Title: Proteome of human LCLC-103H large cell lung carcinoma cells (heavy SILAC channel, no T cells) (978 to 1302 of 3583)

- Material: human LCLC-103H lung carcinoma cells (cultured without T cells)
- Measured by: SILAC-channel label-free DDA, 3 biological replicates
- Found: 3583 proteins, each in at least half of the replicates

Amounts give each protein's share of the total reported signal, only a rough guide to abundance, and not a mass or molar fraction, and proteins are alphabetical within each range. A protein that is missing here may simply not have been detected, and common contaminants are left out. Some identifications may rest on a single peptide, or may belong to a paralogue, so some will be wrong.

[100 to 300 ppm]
- ACOT7 – Cytosolic acyl coenzyme A thioester hydrolase
- ADK – Adenosine kinase
- AIP – AH receptor-interacting protein
- AK4 – Adenylate kinase 4, mitochondrial
- AMPD2 – AMP deaminase 2
- ANXA11 – Annexin A11
- ANXA8L1 – Annexin A8-like protein 1
- APRT – Adenine phosphoribosyltransferase
- ARL3 – ADP-ribosylation factor-like protein 3
- ARL8B – ADP-ribosylation factor-like protein 8B
- ARPC3 – Actin-related protein 2/3 complex subunit 3
- ASPH – Aspartyl/asparaginyl beta-hydroxylase
- ATE1 – Arginyl-tRNA--protein transferase 1
- ATP6V1B2 – V-type proton ATPase subunit B, brain isoform
- ATXN2L – Ataxin-2-like protein
- BAIAP2 – BAR/IMD domain-containing adapter protein 2
- BCCIP – BRCA2 and CDKN1A-interacting protein
- BRIX1 – Ribosome biogenesis protein BRX1 homolog
- BUB3 – Mitotic checkpoint protein BUB3
- CAPN2 – Calpain-2 catalytic subunit
- CARS1 – Cysteine--tRNA ligase, cytoplasmic
- CAVIN3 – Caveolae-associated protein 3
- CCAR1 – Cell division cycle and apoptosis regulator protein 1
- CD81 – CD81 antigen
- CD9 – CD9 antigen
- CLNS1A – Methylosome subunit pICln
- COA7 – Cytochrome c oxidase assembly factor 7
- COLGALT1 – Procollagen galactosyltransferase 1
- COPE – Coatomer subunit epsilon
- COPS2 – COP9 signalosome complex subunit 2
- COPS4 – COP9 signalosome complex subunit 4
- COX17 – Cytochrome c oxidase copper chaperone
- COX6A1 – Cytochrome c oxidase subunit 6A1, mitochondrial
- CRELD2 – Protein disulfide isomerase CRELD2
- CRTAP – Cartilage-associated protein
- CRYZ – Quinone oxidoreductase
- CSDE1 – Cold shock domain-containing protein E1
- CSRP2 – Cysteine and glycine-rich protein 2
- CTH – Cystathionine gamma-lyase
- CTSZ – Cathepsin Z
- DDX19A – ATP-dependent RNA helicase DDX19A
- DDX39A – ATP-dependent RNA helicase DDX39A
- DENR – Density-regulated protein
- DHCR24 – Delta(24)-sterol reductase
- DHRS2 – Dehydrogenase/reductase SDR family member 2, mitochondrial
- DIABLO – Diablo IAP-binding mitochondrial protein
- DKC1 – H/ACA ribonucleoprotein complex subunit DKC1
- DLG1 – Disks large homolog 1
- DNAJA2 – DnaJ homolog subfamily A member 2
- DNAJC8 – DnaJ homolog subfamily C member 8
- DNM1L – Dynamin-1-like protein
- DR1 – Protein Dr1
- DRAP1 – Dr1-associated corepressor
- DSTN – Destrin
- DYNC1I2 – Cytoplasmic dynein 1 intermediate chain 2
- DYNC1LI1 – Cytoplasmic dynein 1 light intermediate chain 1
- DYNLL2 – Dynein light chain 2, cytoplasmic
- EBNA1BP2 – Probable rRNA-processing protein EBP2
- EBP – 3-beta-hydroxysteroid-Delta(8),Delta(7)-isomerase
- ECH1 – Delta(3,5)-Delta(2,4)-dienoyl-CoA isomerase, mitochondrial
- ECI2 – Enoyl-CoA delta isomerase 2
- EIF3D – Eukaryotic translation initiation factor 3 subunit D
- EIF4G2 – Eukaryotic translation initiation factor 4 gamma 2
- EPB41L3 – Band 4.1-like protein 3
- EPHA2 – Ephrin type-A receptor 2
- EPHX1 – Epoxide hydrolase 1
- ERAP2 – Endoplasmic reticulum aminopeptidase 2
- ESD – S-formylglutathione hydrolase
- ETF1 – Eukaryotic peptide chain release factor subunit 1
- ETFB – Electron transfer flavoprotein subunit beta
- ETHE1 – Persulfide dioxygenase ETHE1, mitochondrial
- FAM50A – Protein FAM50A
- FARSB – Phenylalanine--tRNA ligase beta subunit
- FDXR – NADPH:adrenodoxin oxidoreductase, mitochondrial
- FEN1 – Flap endonuclease 1
- FXR1 – RNA-binding protein FXR1
- GDI1 – Rab GDP dissociation inhibitor alpha
- GFPT1 – Glutamine--fructose-6-phosphate aminotransferase [isomerizing] 1
- GLB1 – Beta-galactosidase
- GLG1 – Golgi apparatus protein 1
- GOLGA4 – Golgin subfamily A member 4
- GOLM2 – Protein GOLM2
- GORASP2 – Golgi reassembly-stacking protein 2
- GSPT1 – Eukaryotic peptide chain release factor GTP-binding subunit ERF3A
- GTF2F1 – General transcription factor IIF subunit 1
- GTF2F2 – General transcription factor IIF subunit 2
- H1-0 – Histone H1.0
- HCCS – Holocytochrome c-type synthase
- HEBP2 – Heme-binding protein 2
- HM13 – Signal peptide peptidase
- HNRNPUL1 – Heterogeneous nuclear ribonucleoprotein U-like protein 1
- HSDL2 – Hydroxysteroid dehydrogenase-like protein 2
- IDH3B – Isocitrate dehydrogenase [NAD] subunit beta, mitochondrial
- IDI1 – Isopentenyl-diphosphate Delta-isomerase 1
- IGBP1 – Immunoglobulin-binding protein 1
- IGF2BP3 – Insulin-like growth factor 2 mRNA-binding protein 3
- IK – Protein Red
- ITPR3 – Inositol 1,4,5-trisphosphate-gated calcium channel ITPR3
- KPNA2 – Importin subunit alpha-1
- LAMTOR1 – Ragulator complex protein LAMTOR1
- LAMTOR5 – Ragulator complex protein LAMTOR5
- LCP1 – Plastin-2
- LGALS3BP – Galectin-3-binding protein
- LIMCH1 – LIM and calponin homology domains-containing protein 1
- LPP – Lipoma-preferred partner
- LRPAP1 – Alpha-2-macroglobulin receptor-associated protein
- LYPLA2 – Acyl-protein thioesterase 2
- MAGED2 – Melanoma-associated antigen D2
- MAT2A – S-adenosylmethionine synthase isoform type-2
- MBOAT7 – Membrane-bound acylglycerophosphatidylinositol O-acyltransferase MBOAT7
- MCM5 – DNA replication licensing factor MCM5
- MLEC – Malectin
- MOV10 – Helicase MOV-10
- MPHOSPH10 – U3 small nucleolar ribonucleoprotein protein MPP10
- MRE11 – Double-strand break repair protein MRE11
- MRPS6 – Small ribosomal subunit protein bS6m
- MSH2 – DNA mismatch repair protein Msh2
- MTCH2 – Mitochondrial carrier homolog 2
- MTREX – Exosome RNA helicase MTR4
- MYDGF – Myeloid-derived growth factor
- MYL1/MYL3 – Myosin light chain 1/3, skeletal muscle isoform
- NAXE – NAD(P)H-hydrate epimerase
- NCLN – BOS complex subunit NCLN
- NDRG3 – Protein NDRG3
- NDUFA5 – NADH dehydrogenase [ubiquinone] 1 alpha subcomplex subunit 5
- NDUFA8 – NADH dehydrogenase [ubiquinone] 1 alpha subcomplex subunit 8
- NDUFV2 – NADH dehydrogenase [ubiquinone] flavoprotein 2, mitochondrial
- NEXN – Nexilin
- NFKB2 – Nuclear factor NF-kappa-B p100 subunit
- NFKBIE – NF-kappa-B inhibitor epsilon
- NOP16 – Nucleolar protein 16
- NOP2 – 28S rRNA (cytosine(4447)-C(5))-methyltransferase
- NOSIP – Nitric oxide synthase-interacting protein
- NOTCH2 – Neurogenic locus notch homolog protein 2
- NPM3 – Nucleoplasmin-3
- NT5C2 – Cytosolic purine 5'-nucleotidase
- NUP98 – Nuclear pore complex protein Nup98-Nup96
- OCIAD1 – OCIA domain-containing protein 1
- PABPN1 – Polyadenylate-binding protein 2
- PAIP1 – Polyadenylate-binding protein-interacting protein 1
- PBRM1 – Protein polybromo-1
- PCBD1 – Pterin-4-alpha-carbinolamine dehydratase
- PDCD11 – Protein RRP5 homolog
- PDGFRB – Platelet-derived growth factor receptor beta
- PFAS – Phosphoribosylformylglycinamidine synthase
- PFDN1 – Prefoldin subunit 1
- PFDN6 – Prefoldin subunit 6
- PGM3 – Phosphoacetylglucosamine mutase
- PLOD2 – Procollagen-lysine,2-oxoglutarate 5-dioxygenase 2
- PLOD3 – Multifunctional procollagen lysine hydroxylase and glycosyltransferase LH3
- PNP – Purine nucleoside phosphorylase
- PPIE – Peptidyl-prolyl cis-trans isomerase E
- PPL – Periplakin
- PPP1R7 – Protein phosphatase 1 regulatory subunit 7
- PRPF40A – Pre-mRNA-processing factor 40 homolog A
- PRRC2A – Protein PRRC2A
- PRRC2C – Protein PRRC2C
- PSMB3 – Proteasome subunit beta type-3
- PSMD14 – 26S proteasome non-ATPase regulatory subunit 14
- PTPN1 – Tyrosine-protein phosphatase non-receptor type 1
- PTPRF – Receptor-type tyrosine-protein phosphatase F
- PTRH2 – Peptidyl-tRNA hydrolase 2, mitochondrial
- RAC1/RAC3 – Ras-related C3 botulinum toxin substrate 1
- RAC2 – Ras-related C3 botulinum toxin substrate 2
- RAD50 – DNA repair protein RAD50
- RAE1 – mRNA export factor RAE1
- RAI14 – Ankycorbin
- RANBP1 – Ran-specific GTPase-activating protein
- RBM10 – RNA-binding protein 10
- RBM39 – RNA-binding protein 39
- RBM4 – RNA-binding protein 4
- RCC2 – Protein RCC2
- RCN2 – Reticulocalbin-2
- RPL18A – Large ribosomal subunit protein eL20
- RPL24 – Large ribosomal subunit protein eL24
- RPL28 – Large ribosomal subunit protein eL28
- RPL31 – Large ribosomal subunit protein eL31
- RPL35 – Large ribosomal subunit protein uL29
- RPS24 – Small ribosomal subunit protein eS24
- RPS26/RPS26P11 – Small ribosomal subunit protein eS26
- RPS29 – Small ribosomal subunit protein uS14
- RRP12 – RRP12-like protein
- RTN3 – Reticulon-3
- S100A16 – Protein S100-A16
- SAE1 – SUMO-activating enzyme subunit 1
- SAR1A – Small COPII coat GTPase SAR1A
- SARS1 – Serine--tRNA ligase, cytoplasmic
- SCAMP3 – Secretory carrier-associated membrane protein 3
- SCARB2 – Lysosome membrane protein 2
- SCRIB – Protein scribble homolog
- SEC23A – Protein transport protein Sec23A
- SEC23B – Protein transport protein Sec23B
- SEPTIN11 – Septin-11
- SF3B5 – Splicing factor 3B subunit 5
- SGTA – Small glutamine-rich tetratricopeptide repeat-containing protein alpha
- SLC25A1 – Tricarboxylate transport protein, mitochondrial
- SLC25A13 – Electrogenic aspartate/glutamate antiporter SLC25A13, mitochondrial
- SLC25A22 – Mitochondrial glutamate carrier 1
- SLC25A24 – Mitochondrial adenyl nucleotide antiporter SLC25A24
- SLC33A1 – Acetyl-coenzyme A transporter 1
- SMARCC2 – SWI/SNF complex subunit SMARCC2
- SNRPA – U1 small nuclear ribonucleoprotein A
- SNRPD1 – Small nuclear ribonucleoprotein Sm D1
- SNRPD3 – Small nuclear ribonucleoprotein Sm D3
- SNRPN/SNRPB – Small nuclear ribonucleoprotein-associated protein N
- SP100 – Nuclear autoantigen Sp-100
- SPAG9 – C-Jun-amino-terminal kinase-interacting protein 4
- SPANXC/SPANXD – Sperm protein associated with the nucleus on the X chromosome C
- SRP14 – Signal recognition particle 14 kDa protein
- SRP54 – Signal recognition particle subunit SRP54
- SRP68 – Signal recognition particle subunit SRP68
- SRSF11 – Serine/arginine-rich splicing factor 11
- SRSF5 – Serine/arginine-rich splicing factor 5
- SRSF9 – Serine/arginine-rich splicing factor 9
- STAM – Signal transducing adapter molecule 1
- STX12 – Syntaxin-12
- SUGT1 – Protein SGT1 homolog
- SUMO1 – Small ubiquitin-related modifier 1
- SYAP1 – Synapse-associated protein 1
- TBL3 – Transducin beta-like protein 3
- TIMM44 – Mitochondrial import inner membrane translocase subunit TIM44
- TMED2 – Transmembrane emp24 domain-containing protein 2
- TOMM22 – Mitochondrial import receptor subunit TOM22 homolog
- TOMM34 – Mitochondrial import receptor subunit TOM34
- TOMM40 – Mitochondrial import receptor subunit TOM40 homolog
- TOP2B – DNA topoisomerase 2-beta
- TRA2B – Transformer-2 protein homolog beta
- TRMT10C – tRNA methyltransferase 10 homolog C
- TRMT112 – Multifunctional methyltransferase subunit TRM112-like protein
- TUBB3 – Tubulin beta-3 chain
- TWF1 – Twinfilin-1
- TXNL1 – Thioredoxin-like protein 1
- TYMP – Thymidine phosphorylase
- U2SURP – U2 snRNP-associated SURP motif-containing protein
- UBA2 – SUMO-activating enzyme subunit 2
- UBE2L3 – Ubiquitin-conjugating enzyme E2 L3
- UBE2M – NEDD8-conjugating enzyme Ubc12
- UBR4 – E3 ubiquitin-protein ligase UBR4
- UBXN1 – UBX domain-containing protein 1
- UFL1 – E3 UFM1-protein ligase 1
- UGP2 – UTP--glucose-1-phosphate uridylyltransferase
- UTP14A – U3 small nucleolar RNA-associated protein 14 homolog A
- VBP1 – Prefoldin subunit 3
- VPS26A – Vacuolar protein sorting-associated protein 26A
- WASHC2A – WASH complex subunit 2A
- YLPM1 – YLP motif-containing protein 1
- ZC3H15 – Zinc finger CCCH domain-containing protein 15
- ZRANB2 – Zinc finger Ran-binding domain-containing protein 2

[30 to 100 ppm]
- AATF – Protein AATF
- ABCE1 – ATP-binding cassette sub-family E member 1
- ACACA – Acetyl-CoA carboxylase 1
- ACOX1 – Peroxisomal acyl-coenzyme A oxidase 1
- ADH5 – Alcohol dehydrogenase class-3
- AIMP2 – Aminoacyl tRNA synthase complex-interacting multifunctional protein 2
- AKAP8 – A-kinase anchor protein 8
- ALCAM – CD166 antigen
- ARL6IP5 – PRA1 family protein 3
- ATP6V1E1 – V-type proton ATPase subunit E 1
- BCL2L13 – Bcl-2-like protein 13
- CA8 – Carbonic anhydrase-related protein
- CAPN1 – Calpain-1 catalytic subunit
- CAPZA2 – F-actin-capping protein subunit alpha-2
- CHCHD4 – Mitochondrial intermembrane space import and assembly protein 40
- CIAPIN1 – Anamorsin
- CPNE3 – Copine-3
- CTSC – Dipeptidyl peptidase 1
- DDX46 – Probable ATP-dependent RNA helicase DDX46
- DNASE2 – Deoxyribonuclease-2-alpha
- DNPH1 – 5-hydroxymethyl-dUMP N-hydrolase
- DYSF – Dysferlin
- ECE1 – Endothelin-converting enzyme 1
- EIF1AX – Eukaryotic translation initiation factor 1A, X-chromosomal
- EIF4E – Eukaryotic translation initiation factor 4E
- FNBP1 – Formin-binding protein 1
- GNAI3 – Guanine nucleotide-binding protein G(i) subunit alpha-3
- HIBCH – 3-hydroxyisobutyryl-CoA hydrolase, mitochondrial
- HINT2 – Adenosine 5'-monophosphoramidase HINT2
- HYPK – Huntingtin-interacting protein K
- IDH3G – Isocitrate dehydrogenase [NAD] subunit gamma, mitochondrial
- IGF2BP2 – Insulin-like growth factor 2 mRNA-binding protein 2
- ITGA5 – Integrin alpha-5
- ITGAV – Integrin alpha-V
- LAMP1 – Lysosome-associated membrane glycoprotein 1
- LSM8 – U6 snRNA-associated Sm-like protein LSm8
- MRPL13 – Large ribosomal subunit protein uL13m
- MRPL50 – Large ribosomal subunit protein mL50
- MRPS22 – Small ribosomal subunit protein mS22
- MRPS31 – Small ribosomal subunit protein mS31
- MXRA7 – Matrix-remodeling-associated protein 7
- MYG1 – MYG1 exonuclease
- NEDD8-MDP1 – Magnesium-dependent phosphatase 1
- NUP133 – Nuclear pore complex protein Nup133
- NUP205 – Nuclear pore complex protein Nup205
- PGLS – 6-phosphogluconolactonase
- PGM1 – Phosphoglucomutase-1
- PIN1 – Peptidyl-prolyl cis-trans isomerase NIMA-interacting 1
- PMM2 – Phosphomannomutase 2
- POFUT1 – GDP-fucose protein O-fucosyltransferase 1
- POLR1C – DNA-directed RNA polymerases I and III subunit RPAC1
- PPP1CB – Serine/threonine-protein phosphatase PP1-beta catalytic subunit
- PSMD5 – 26S proteasome non-ATPase regulatory subunit 5
- PXN – Paxillin
- RAB32 – Ras-related protein Rab-32
- RCN3 – Reticulocalbin-3
- REXO2 – Oligoribonuclease, mitochondrial
- RHOC – Rho-related GTP-binding protein RhoC
- RPL38 – Large ribosomal subunit protein eL38
- SDF4 – 45 kDa calcium-binding protein
- SEC23IP – SEC23-interacting protein
- SETD7 – Histone-lysine N-methyltransferase SETD7
- SF3B4 – Splicing factor 3B subunit 4
- SH3GL1 – Endophilin-A2
- SH3GLB1 – Endophilin-B1
- SH3GLB2 – Endophilin-B2
- SLC1A5 – Neutral amino acid transporter B(0)
- SMAP – Small acidic protein
- SNRPF – Small nuclear ribonucleoprotein F
- SQSTM1 – Sequestosome-1
- SRP72 – Signal recognition particle subunit SRP72
- SRPRA – Signal recognition particle receptor subunit alpha
- STAT3 – Signal transducer and activator of transcription 3
- STK24 – Serine/threonine-protein kinase 24
- TCEA1 – Transcription elongation factor A protein 1
- VASP – Vasodilator-stimulated phosphoprotein
- WBP2 – WW domain-binding protein 2